Nlgn3, Neuroligin-3 in Rattus norvegicus

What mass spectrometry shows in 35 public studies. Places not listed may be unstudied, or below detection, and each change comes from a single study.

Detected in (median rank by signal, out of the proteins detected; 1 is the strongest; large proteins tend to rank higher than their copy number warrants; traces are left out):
* dorsal striatum: rank 40 of 66 (1 study)
* hypothalamus: rank 53 of 77 (1 study)
* nucleus accumbens: rank 830 of 5900 (2 studies, 310 to 1400)
* cerebellum molecular layer: rank 1000 of 5100 (1 study)
* frontal cortex: rank 1100 of 5800 (2 studies, 1000 to 1200)
* medial prefrontal cortex: rank 1100 of 4500 (1 study)
* hippocampus: rank 1200 of 4400 (9 studies, middle half 1100 to 1600)
* medial amygdala: rank 1200 of 4500 (1 study)
* spinal cord: rank 1400 of 5500 (4 studies, 1100 to 4400)
* cerebellar white matter: rank 1400 of 4900 (1 study)
* neocortex: rank 1200 of 3300 (1 study)
* cerebral cortex: rank 1300 of 3900 (1 study)
* cortical neurons: rank 1300 of 3300 (2 studies, 1000 to 1500)
* brain: rank 1400 of 3300 (8 studies, middle half 1100 to 1600)
* visual cortex: rank 1300 of 1900 (1 study)
* neurointermediate lobe of pituitary: rank 3400 of 7300 (2 studies, 3200 to 3700)

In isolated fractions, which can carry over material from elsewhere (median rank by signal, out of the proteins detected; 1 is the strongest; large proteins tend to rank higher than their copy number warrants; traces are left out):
* frontal cortex, synaptosomes: rank 890 of 6700 (1 study)
* hippocampus, synaptoneurosomes: rank 960 of 3800 (1 study)

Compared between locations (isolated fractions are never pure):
* Rattus norvegicus | brain vs liver | quantified only in brain (n=3)
* Rattus norvegicus INS-1E cells | nucleus vs total lysate | 3.2× higher (n=3)
* Rattus norvegicus | liver vs brain | quantified only in brain (n=8, technical repeats)